# Polar metabolites in raw Green Anjou pear flesh (Pyrus communis)

Green Anjou pears bought at grocery stores were cored, chopped, freeze-dried and ground to a powder. Water-soluble small molecules were then measured by reversed-phase liquid chromatography–mass spectrometry in positive ion mode. The method picks up amino acids, amines, betaines and vitamins well, but largely misses sugars and organic acids.

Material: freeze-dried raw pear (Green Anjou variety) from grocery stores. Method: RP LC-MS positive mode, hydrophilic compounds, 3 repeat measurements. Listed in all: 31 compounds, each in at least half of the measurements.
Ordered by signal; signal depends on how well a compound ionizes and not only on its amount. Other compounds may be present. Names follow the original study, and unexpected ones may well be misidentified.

| rank | molecule |
| --- | --- |
| 1 | Asparagine |
| 2 | Aspartic acid |
| 3 | Trigonelline |
| 4 | Glycerophosphocholine |
| 5 | Choline |
| 6 | Phosphate |
| 7 | Methylphosphate |
| 8 | Nicotianamine |
| 9 | N,N,N-Trimethyl-alanylproline betaine |
| 10 | Nicotinic acid riboside |
| 11 | Hydroxyproline |
| 12 | Benzoyl-O-glucose |
| 13 | Pyridoxine |
| 14 | Carboxyethyl-GABA |
| 15 | Ornithine |
| 16 | 5'-Methylthioadenosine |
| 17 | Urocanic acid |
| 18 | Imidazoleacetic acid |
| 19 | Pyridoxal |
| 20 | N-Acetylserine |
| 21 | Nicotinamide |
| 22 | Nicotinic acid |
| 23 | Cytosine |
| 24 | Nicotinamide riboside |
| 25 | Dimethylethanolamine |
| 26 | beta-Guanidinopropionic acid |
| 27 | Quinolinic acid |
| 28 | Hydroxymethylpyrimidine |
| 29 | N-Acetylmethionine sulfoxide |
| 30 | Glycerophosphoserine (tentative) |
| 31 | Cysteinesulfinic acid |

Asparagine leads by a wide margin, in line with its role as a main nitrogen transport and storage compound in pome fruit. Vitamin B3-related compounds (trigonelline, nicotinic acid, its riboside, nicotinamide) and vitamin B6 forms (pyridoxine, pyridoxal) recur. Signal strength depends on how readily each compound ionises, so ranks are not exact amounts.